## Pro-interleukin-16 (IL16) in Homo sapiens

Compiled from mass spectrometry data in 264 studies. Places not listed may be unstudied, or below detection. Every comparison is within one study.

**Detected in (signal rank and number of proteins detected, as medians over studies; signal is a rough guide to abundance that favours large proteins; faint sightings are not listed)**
CD4+CCR6+ T cells  no. 110 of 5000 (1 study)
naive T cells  no. 120 of 5400 (1 study)
CD3+ T cells  no. 95 of 3100 (1 study)
conventional CD4+ T cells  no. 95 of 3000 (1 study)
memory T cells  no. 140 of 5500 (1 study)
regulatory T cells  no. 130 of 3100 (1 study)
umbilical cord blood  no. 120 of 2200 (1 study)
spleen  no. 140 of 3200 (1 study)
JJN-3 cells  no. 250 of 8400 (1 study)
kidney cortex  no. 87 of 960 (1 study)
thymus  no. 160 of 3100 (1 study)
chronic lymphocytic leukemia cells  no. 190 of 3800 (3 studies, 180 to 310)
B cells  no. 170 of 2900 (3 studies, 120 to 320)
CD4+ T cells  no. 250 of 5200 (4 studies, 82 to 1700)
CD8+ T cells  no. 170 of 2400 (4 studies, 85 to 1000)
naive B cells  no. 250 of 3300 (2 studies, 190 to 300)
white blood cells  no. 240 of 2100 (2 studies, 210 to 270)
pleura  no. 400 of 5500 (1 study)
peripheral blood mononuclear cells  no. 420 of 5900 (5 studies, 170 to 1200)
induced regulatory T cells  no. 350 of 3500 (1 study)
CD8+ T cell clones  no. 330 of 2800 (1 study)
CD34+ hematopoietic stem/progenitor cells  no. 590 of 7000 (1 study)
HMy2.C1R cells  no. 680 of 7700 (1 study)
bone marrow plasma cells  no. 560 of 4900 (2 studies, 400 to 720)
T cells  no. 550 of 3900 (6 studies, 97 to 690)
gastric tumor tissue immune cells  no. 380 of 1600 (1 study)
leukocytes  no. 280 of 880 (1 study)
blood neutrophils  no. 570 of 3500 (10 studies, middle half 330 to 940)
AMO-1 cells  no. 650 of 3900 (2 studies, 530 to 780)
CD8+ CAR-T cells  no. 840 of 6400 (1 study)
MM.1S cells  no. 810 of 5600 (8 studies, middle half 640 to 1000)
TEX cells  no. 890 of 6800 (1 study)
neutrophils  no. 580 of 2900 (5 studies, 180 to 1000)
KG-1 cells  no. 860 of 6000 (1 study)
monocyte-derived dendritic cells  no. 510 of 2100 (1 study)
monocytes  no. 610 of 2900 (4 studies, 340 to 670)
AML cells  no. 850 of 5400 (2 studies, 830 to 880)
tonsil  no. 700 of 3600 (2 studies, 320 to 1100)
monocytes (Homo sapiens with Zika virus)  no. 660 of 2800 (1 study)
activated CD4+ T cells  no. 760 of 3400 (1 study)
B-ALL cells  no. 620 of 1800 (1 study)
hCMEC/D3 cells  no. 830 of 3200 (1 study)
mobilized peripheral blood CD34+ cells  no. 1300 of 8300 (1 study)
mature monocyte-derived dendritic cells  no. 920 of 3800 (1 study)
melanoma  no. 1200 of 6100 (2 studies, 460 to 1900)
skin-derived mast cells  no. 970 of 4100 (1 study)
iPSC-derived microglia  no. 1200 of 6500 (3 studies, 660 to 1600)
colon organoids  no. 1300 of 7500 (1 study)
ALL-SIL cells  no. 910 of 3300 (1 study)
mature monocyte-derived dendritic cells (Homo sapiens with human herpesvirus 1)  no. 980 of 3800 (1 study)
mature monocyte-derived dendritic cells (Homo sapiens with human herpesvirus 2)  no. 990 of 3800 (1 study)
gingival crevicular fluid (Homo sapiens with microbial community)  no. 790 of 2500 (1 study)
Burkitt lymphoma tumor  no. 1100 of 4900 (1 study)
lymphoblastoid cells  no. 960 of 3600 (2 studies, 950 to 980)
intermediate monocytes  no. 1000 of 4100 (1 study)
OCI-Ly1 cells  no. 1500 of 7900 (1 study)
monocyte-derived mature dendritic cells  no. 1000 of 3900 (1 study)
AML blasts  no. 1300 of 5800 (2 studies, 1200 to 1300)
monocyte-derived mature dendritic cells (Homo sapiens with Human alphaherpesvirus 2)  no. 1000 of 3900 (1 study)
JeKo-1 cells  no. 1300 of 5500 (1 study)
monocyte-derived mature dendritic cells (Homo sapiens with Human alphaherpesvirus 1)  no. 1100 of 3900 (1 study)
colon submucosa/wall  no. 980 of 3000 (1 study)
KBM-7 cells  no. 1600 of 7500 (1 study)
breast tumor  no. 1200 of 3900 (4 studies, 910 to 1800)
vertebra  no. 1400 of 5700 (1 study)
macrophages  no. 1100 of 3600 (2 studies, 830 to 1500)
RPMI-8226 cells  no. 1500 of 6200 (2 studies, 1400 to 1600)
MOLT-16 cells  no. 1100 of 3400 (1 study)
tumor  no. 1600 of 6200 (1 study)
KG-1a cells  no. 1500 of 6000 (1 study)
leukemic stem/progenitor cells  no. 1700 of 7800 (1 study)
C1R cells  no. 940 of 2200 (1 study)
pancreatic tumor  no. 1800 of 8200 (2 studies, 1700 to 2000)
NCI-H929 cells  no. 1900 of 8500 (1 study)
T2 cells  no. 1400 of 4700 (1 study)
LOUCY cells  no. 1200 of 3600 (1 study)
bone marrow  no. 1300 of 3800 (2 studies)
adipose tissue mast cells  no. 1100 of 3000 (1 study)
HPB-ALL cells  no. 1200 of 3200 (1 study)
skin mast cells  no. 1200 of 2900 (1 study)
HSB-2 cells  no. 1300 of 3300 (1 study)
bone marrow leukemic blasts  no. 1000 of 2200 (1 study)
CD4+ CAR-T cells  no. 1600 of 5100 (1 study)
colon  no. 1500 of 4600 (4 studies, 880 to 3200)
skull bone marrow  no. 1500 of 4300 (1 study)
SK-MEL-28 cells  no. 2400 of 11000 (1 study)
blood serum  no. 850 of 1300 (1 study)
Ramos cells  no. 1800 of 5500 (4 studies, 1700 to 2000)
PEER cells  no. 1400 of 3400 (1 study)
pelvis bone marrow  no. 1800 of 5500 (1 study)
monocyte-derived macrophages  no. 1500 of 3900 (8 studies, middle half 1400 to 1700)
iPSC-derived macrophages  no. 1600 of 4500 (4 studies, 1200 to 1900)
colon goblet cells  no. 2000 of 6800 (1 study)
lung  no. 1600 of 4600 (6 studies, 1300 to 2300)
peripheral blood leukocytes  no. 1500 of 4100 (1 study)
gastric tumor stroma  no. 970 of 1500 (1 study)
colon mucosa  no. 1700 of 4600 (2 studies, 1400 to 2000)
bronchoalveolar lavage fluid  no. 1100 of 2000 (3 studies, 550 to 1900)
low-density neutrophils  no. 1500 of 3200 (1 study)
drain fluid  no. 980 of 1500 (1 study)
transplanted colon organoids  no. 1800 of 4700 (1 study)
SD-1 cells  no. 2000 of 5700 (1 study)
surgical drain fluid  no. 1100 of 1700 (1 study)
CD34+ bone marrow cells  no. 1700 of 4100 (1 study)
NB4 cells  no. 1900 of 4900 (2 studies, 1200 to 2500)
vertebra bone marrow  no. 2000 of 5400 (1 study)
U1 cells (Homo sapiens with Human immunodeficiency virus 1)  no. 2100 of 6400 (1 study)
middle temporal gyrus  no. 1500 of 3200 (1 study)
peripheral blood leukemia cells  no. 2000 of 5600 (3 studies, 1500 to 2300)
peripheral blood AML blasts  no. 2100 of 5500 (1 study)
sputum  no. 1400 of 2600 (1 study)
U937 cells  no. 2200 of 5800 (5 studies, 1900 to 3100)
uterine fluid  no. 1400 of 2400 (1 study)
NALM-6 cells  no. 2600 of 8100 (1 study)
melanoma tumor  no. 1500 of 2700 (1 study)
oral squamous cell carcinoma  no. 2000 of 4600 (1 study)
breast  no. 2400 of 6600 (2 studies, 1700 to 3100)
A2780 cells  no. 2600 of 7300 (1 study)
lung tumor  no. 2300 of 5700 (4 studies, 900 to 3200)
pelvis  no. 2200 of 5400 (1 study)
synovial membrane  no. 2600 of 7000 (1 study)
sensorimotor cortex  no. 1700 of 3200 (1 study)
OCI-AML5 cells  no. 2400 of 5900 (1 study)
intestine  no. 1500 of 2200 (1 study)
ileum  no. 1900 of 3500 (1 study)
RC-K8 cells  no. 2800 of 7800 (1 study)
OCI-AML2 cells  no. 2500 of 6100 (1 study)
colorectal adenoma  no. 2300 of 5200 (2 studies, 2300 to 2400)
MOLM-13 cells  no. 2300 of 4800 (2 studies, 1800 to 2700)
acute myeloid leukemia cells  no. 2200 of 4300 (1 study)
circulating osteoprogenitor cells  no. 1800 of 2900 (1 study)
pancreatic stroma  no. 2400 of 5300 (1 study)
skull  no. 2400 of 5100 (1 study)
liver spheroids  no. 2600 of 5900 (1 study)
liver metastasis  no. 2900 of 7000 (1 study)
nasal mucosa  no. 2200 of 4000 (1 study)
MV4-11 cells  no. 2900 of 7000 (4 studies, 670 to 5400)
RS4;11 cells  no. 2600 of 5800 (1 study)
urinary bladder  no. 2300 of 4600 (1 study)
colorectal tumor  no. 3100 of 8000 (2 studies, 2300 to 3900)
SKM-1 cells  no. 2700 of 6000 (1 study)
head and neck squamous cell carcinoma tumor  no. 3400 of 9200 (1 study)
ovarian tumor  no. 3000 of 7300 (3 studies, 2800 to 4600)
fibroblastic foci  no. 1900 of 2700 (1 study)
aortic valve  no. 2200 of 3800 (1 study)
articular chondrocytes  no. 3100 of 7200 (1 study)
metastatic pancreatic ductal adenocarcinoma tumor  no. 3100 of 7000 (1 study)
PLB-985 cells  no. 2900 of 5900 (1 study)
glioblastoma  no. 3400 of 8300 (2 studies, 2200 to 4600)
ME-1 cells  no. 2900 of 5800 (1 study)
kidney  no. 2600 of 4600 (2 studies, 810 to 4300)
Kasumi-1 cells  no. 2700 of 5000 (2 studies, 2600 to 2800)
HL-60 cells  no. 2800 of 5300 (3 studies, 2000 to 3400)
LP-1 cells  no. 3500 of 8100 (1 study)
THP-1 macrophages (Homo sapiens with Vaccinia virus)  no. 3300 of 7200 (1 study)
EOL-1 cells  no. 3000 of 5900 (1 study)
MUTZ-3 cells  no. 2600 of 4200 (1 study)
kidney tubulointerstitium  no. 3300 of 6800 (1 study)
adrenal gland  no. 3400 of 6900 (2 studies, 2900 to 3900)
liver  no. 3000 of 5400 (10 studies, middle half 2300 to 3200)
microglia  no. 3600 of 7200 (1 study)
THP-1 cells  no. 3300 of 6100 (3 studies, 2300 to 4500)
thoracic aorta  no. 3500 of 6800 (1 study)
exocrine pancreas parenchyma  no. 3300 of 5900 (1 study)
carotid atherosclerotic plaque  no. 2800 of 4400 (1 study)
THP-1 macrophages  no. 3200 of 5500 (3 studies, 3100 to 3500)
SET-2 cells  no. 3300 of 5900 (1 study)
Mono-Mac-6 cells  no. 3400 of 6000 (1 study)
OPM-2 cells  no. 3900 of 8100 (1 study)
jejunal enterocytes  no. 3500 of 6200 (1 study)
mesenchymal stem cells  no. 3900 of 7500 (1 study)
Jurkat cells  no. 3900 of 7200 (4 studies, 2900 to 4500)
skin  no. 3200 of 5000 (2 studies, 3100 to 3400)
esophagus  no. 3600 of 5900 (2 studies, 3500 to 3700)
jejunal mucosa  no. 3700 of 6400 (1 study)
ML-2 cells  no. 3600 of 5800 (1 study)
pancreatic neuroendocrine neoplasm  no. 4000 of 7000 (1 study)
UT-7 cells  no. 3700 of 5900 (1 study)
MM6 cells  no. 3700 of 5900 (1 study)
K562 cells  no. 4500 of 8100 (1 study)
iPSC-derived retinal pigment epithelium  no. 4400 of 7600 (1 study)
lymphoma cell lines  no. 4900 of 9100 (1 study)
BJ-5ta cells  no. 4100 of 6400 (1 study)
PL-21 cells  no. 4000 of 5700 (1 study)
left ventricle  no. 4400 of 6700 (2 studies, 4200 to 4600)
liver sinusoidal endothelial cells  no. 4600 of 6800 (1 study)
HCT116 cells  no. 6200 of 11000 (1 study)
cultured cancer cells  no. 5700 of 8300 (1 study)
MDA-MB-468 cells  no. 6500 of 11000 (1 study)
HEK293 cells  no. 6900 of 11000 (1 study)
1321N1 cells  no. 6900 of 11000 (1 study)

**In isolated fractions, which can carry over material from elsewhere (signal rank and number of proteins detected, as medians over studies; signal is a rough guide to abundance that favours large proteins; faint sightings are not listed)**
neutrophils, cytosol  no. 370 of 1500 (1 study)
Jurkat cells, extracellular vesicles  no. 970 of 4600 (1 study)
plasma cells, cell surface  no. 990 of 3500 (1 study)

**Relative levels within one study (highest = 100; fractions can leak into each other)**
haematopoietic and lymphoid cancer cell lines 100, kidney cancer cell lines 11, breast cancer cell lines 11, skin cancer cell lines 11, down to autonomic ganglia cancer cell lines 3
KG-1 cells 100, KG-1a cells 48, U-937 cells 31, SD-1 cells 30, down to OCI-AML3 cells 1
SK-MEL-1 cells 100, RPMI-7951 cells 35, SH-4 cells 31, A375 cells 27, down to G-361 cells 25
TALL-104 cells 100, 380 cells 44, CCRF-SB cells 42, COG-LL-355h cells 38, down to 697 cells 6
stromal vascular fraction 100, white adipose tissue 51
U266 cells extracellular vesicles 100, MM.1S cells extracellular vesicles 74, H929 cells extracellular vesicles 1

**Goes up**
TGS1 knockdown vs control shRNA — human acute myeloid leukaemia cells — 2.9-fold (n=3)
24 h after induction vs uninduced, both DMSO vehicle — chromatin fraction of human BLaER1 cells — 5.2-fold (n=3)
TWS119 (7 µmol/L) vs DMSO — chronically stimulated human primary CD8+ T cells expanded in culture — 1.9-fold (n=3)
sodium butyrate (0.5 mM, 5 days) vs undifferentiated — human HL-60 clone 15 cells — 1.8-fold (n=4)
sodium butyrate plus IL-5 (5 days) vs undifferentiated — human HL-60 clone 15 cells — 2.4-fold (n=4)
aneurysm tissue without thrombus vs control aorta — infrarenal abdominal aorta tissue from human adults — 15-fold (n=5)
Crohn's disease vs healthy control — intestinal biopsies (ileum or colon) from newly diagnosed, treatment-naive patients and healthy controls — 2.3-fold (n=67)
activation for 18 h vs unstimulated — human Jurkat T cells — 3.2-fold (n=3)
lymphocyte-rich hepatocellular carcinoma vs adjacent normal tissue — formalin-fixed paraffin-embedded liver tissue from patients with hepatocellular carcinoma — 4-fold (n=13)
autoimmune hepatitis vs metabolic dysfunction-associated steatotic liver disease — liver tissue of adults — 1.5-fold (n=15)
formalin-fixed paraffin-embedded vs fresh frozen preservation — WHO grade I meningioma tumour tissue from patients — 1.5-fold (n=8)
CTCF degradation by IAA (48 h) vs untreated — human SEM B-cell acute lymphoblastic leukemia cells carrying an auxin-inducible degron on CTCF — 1.3-fold (n=3)
2 days after wounding vs 1 day after wounding — full-thickness skin biopsies from leg wounds of healthy older adults — 1.4-fold (n=14)
periprosthetic joint infection vs non-infectious arthroplasty failure — sonicate fluid from arthroplasty components removed at revision surgery from people — 3.4-fold (n=24)
prostratin vs untreated — human U1 promonocytic cells latently infected with HIV-1 — 1.4-fold (n=3)
prostratin vs untreated — human U937 promonocytic cells — 1.6-fold (n=3)

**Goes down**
adrenocortical tumour vs normal adrenal tissue — adrenal gland tissue from children — 1.7-fold (n=32)
EBV infection (4 days) vs uninfected — primary B cells isolated from human peripheral blood and cultured — 2.3-fold (n=3)
EBV infection (7 days) vs uninfected — primary B cells isolated from human peripheral blood and cultured — 2.7-fold (n=3)
EBV infection (14 days) vs uninfected — primary B cells isolated from human peripheral blood and cultured — 3.2-fold (n=3)
EBV infection (28 days) vs uninfected — primary B cells isolated from human peripheral blood and cultured — 4.6-fold (n=3)
ML-792 (SUMOi) vs DMSO, 24 h after induction — chromatin fraction of human BLaER1 cells — 3.3-fold (n=3)
ARDS vs healthy control — sorted CD14++CD16- classical blood monocytes of adults — 3.6-fold (n=4)
iTreg vs Th0 polarization, both at 5 days — human CD4+ T cells isolated from blood and cultured in vitro — 1.4-fold (n=3)
96 h after BCR stimulation vs before stimulation — primary chronic lymphocytic leukemia B cells from peripheral blood of patients, cultured ex vivo — 2.1-fold (n=6)
colorectal cancer tumor vs adjacent normal tissue — colon tissue from colorectal cancer patients — 1.9-fold (n=45)
neoplastic parenchyma vs histologically healthy acinar parenchyma — microdissected parenchymal regions of pancreas from pancreatic ductal adenocarcinoma patients — 3.7-fold (n=9)
STIL vs FOXJ1-negative epithelium — laser-microdissected epithelial cells from human fallopian tube lesions and high-grade serous carcinoma — 1.6-fold (n=8)
chronic BRAF-inhibitor resistant vs parental, both DMSO-treated — human K029A melanoma cells — 3.6-fold (n=3)
hepatocellular carcinoma tumor vs adjacent non-tumor tissue — liver tissue from patients with hepatocellular carcinoma — 1.6-fold (n=124)
liver metastasis vs normal adjacent colon mucosa — liver tissue of patients with metastatic colorectal cancer vs colon tissue of patients with metastatic colorectal cancer — 5-fold (n=4)
M1 macrophages vs monocytes — monocyte-derived myeloid cells from healthy human blood donors vs monocytes from healthy human blood donors — 1.8-fold (n=3)
chronic vs acute stimulation at day 6 — in vitro stimulated primary human T cells — 2-fold (n=3)
chronic vs acute stimulation at day 8 — in vitro stimulated primary human T cells — 1.8-fold (n=3)
20 nm ammonium gold nanoparticles (15 µg/mL, 24 h) vs untreated — undifferentiated human THP-1 monocytic cells — 1.6-fold (n=3)

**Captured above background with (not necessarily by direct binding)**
BirA-KINDLIN3 vs wild type, both with biotin — streptavidin pull-downs from human NB4 promyelocytic leukemia cells differentiated with ATRA for 7 days — quantified only in BirA-KINDLIN3 + biotin (n=3)
anti-phospho-STAT3 (Y705) pull-down vs IgG control pull-down, scrambled siRNA — pull-downs from human primary CD4+ T cells differentiated in culture into Th17 cells — quantified only in Scrambled pSTAT3 (n=4)

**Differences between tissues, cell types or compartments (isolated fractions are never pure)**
nucleus vs cytosol, resting cells — Homo sapiens CD4+ T cells — 4.1-fold lower (n=3)
membrane/organelle fraction vs cytosol, resting cells — Homo sapiens CD4+ T cells — 2.5-fold lower (n=3)
100,000 g pellet vs 10,000 g pellet — extracellular vesicles from conditioned medium of human Jurkat cells — 1.5-fold lower (n=3)
low-density vs normal-density neutrophils, both from G-CSF-treated donors — Homo sapiens — 2.2-fold lower (n=6)
monocytes vs CD8+ T cells — Homo sapiens — 5.5-fold lower (n=4)
skull vs vertebra — Homo sapiens — 1.9-fold lower (n=15)
whole adipose tissue vs stromal vascular fraction — Homo sapiens — 1.9-fold lower (n=7)

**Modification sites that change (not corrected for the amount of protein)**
K797 acetylation (Q14005): KANSL2 knockout vs wild type — human JJN3 multiple myeloma cells — 1.3-fold higher (n=4)
S795 phosphorylation (Q14005): 18 nM carfilzomib (24 h) vs DMSO — human MM.1S multiple myeloma cells — 3.5-fold higher (n=3)
S795 phosphorylation (Q14005): SCF (8 min) vs untreated — human skin-derived mast cells cultured from skin — 2.4-fold higher (n=3)
S844 phosphorylation (Q14005): 30 min anti-IgM stimulation vs unstimulated, both with DMSO solvent — human BL-2 Burkitt lymphoma cells — 1.4-fold lower (n=2)
S845 phosphorylation (Q14005): 30 min anti-IgM stimulation vs unstimulated, both with DMSO solvent — human BL-2 Burkitt lymphoma cells — 2.7-fold higher (n=2)
S845 phosphorylation (Q14005): 18 nM carfilzomib (24 h) vs DMSO — human MM.1S multiple myeloma cells — 6.2-fold higher (n=3)
S845 phosphorylation (Q14005): SCF (8 min) vs untreated — human skin-derived mast cells cultured from skin — quantified only in SCF 8 min (n=3)
S863 phosphorylation (Q14005): prostaglandin E2 vs untreated — human primary CD8+ T cells — 2.4-fold higher (n=5)
S863 phosphorylation (Q14005): SCF (8 min) vs untreated — human skin-derived mast cells cultured from skin — 2.7-fold higher (n=3)
S946 phosphorylation (Q14005): SCF (8 min) vs untreated — human skin-derived mast cells cultured from skin — quantified only in SCF 8 min (n=3)
S946 phosphorylation (Q14005): SCF (8 min) vs untreated — human skin-derived mast cells cultured from foreskin tissue — quantified only in SCF 8 min (n=3)
S946 phosphorylation (Q14005): lipid-tethered Siglec-9 glycopolypeptide vs vehicle, both with LPS for 5 min — CMAS knockout THP-1 macrophages stimulated with LPS — 1.5-fold higher (n=3)
S966 phosphorylation (Q14005): 30 min anti-IgM stimulation vs unstimulated, both with DMSO solvent — human BL-2 Burkitt lymphoma cells — 1.6-fold higher (n=2)
T767 phosphorylation (Q14005): 30 min anti-IgM stimulation vs unstimulated, both with DMSO solvent — human BL-2 Burkitt lymphoma cells — 2.5-fold lower (n=2)